TG 16:0_18:2_30:1

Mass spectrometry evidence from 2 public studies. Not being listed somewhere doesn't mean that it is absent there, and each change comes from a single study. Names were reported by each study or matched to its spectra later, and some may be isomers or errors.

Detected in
  blood plasma (Mus musculus)	1 study
  blood plasma (Rattus norvegicus)	1 study

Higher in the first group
  after meal vs before meal, control low-fat diet [blood plasma of rats fed a low-fat control diet]: 3.2-fold (n=10)
  after meal vs before meal, high-fat diet [blood plasma of rats fed a high-fat diet]: 1.6-fold (n=10)

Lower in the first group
  high-fat diet vs low-fat control diet, after meal [blood plasma of rats fed a high-fat diet vs blood plasma of rats fed a low-fat control diet]: 1.7-fold (n=10)